Title: PIP 36:2

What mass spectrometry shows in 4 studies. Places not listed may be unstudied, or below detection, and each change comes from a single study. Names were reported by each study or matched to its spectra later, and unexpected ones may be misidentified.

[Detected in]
A549-ACE2 cells (Homo sapiens) | 1 study
blood (Homo sapiens) | 1 study
brain (Mus musculus) | 1 study
colon (Mus musculus) | 1 study
heart (Mus musculus) | 1 study
kidney (Mus musculus) | 1 study
liver (Mus musculus) | 1 study
lung (Mus musculus) | 1 study
pancreas (Mus musculus) | 1 study
skeletal muscle (Mus musculus) | 1 study
small intestine (Mus musculus) | 1 study
spleen (Mus musculus) | 1 study
stomach (Mus musculus) | 1 study
testis (Mus musculus) | 1 study
white adipose tissue (Mus musculus) | 1 study
embryonic fibroblasts (Mus musculus) | 1 study
cerebral cortex (Mus musculus) | 1 study

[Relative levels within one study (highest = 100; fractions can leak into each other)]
Mus musculus: stomach 100, kidney 86, small intestine 60, heart 52, down to testis 7

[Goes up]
Mboat7 knockout vs heterozygous, at E11.5, in embryonic brain cortex of C57BL/6N mice: 4× (n=3)
Mboat7 knockout vs heterozygous, at E12.5, in embryonic brain cortex of C57BL/6N mice: 5.3× (n=3)
neural-specific (Sox1-Cre) Mboat7 knockout vs Sox1-Cre heterozygous, at E12.5, in embryonic brain cortex of C57BL/6N mice: 3.7× (n=4)
Mboat7 knockout vs heterozygous, at E13.5, in embryonic brain cortex of C57BL/6N mice: 5.4× (n=6); this study has 2 more such comparisons

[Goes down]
E13.5 vs E12.5, Mboat7 heterozygous, in embryonic brain cortex of C57BL/6N mice: 1.5× (n=3)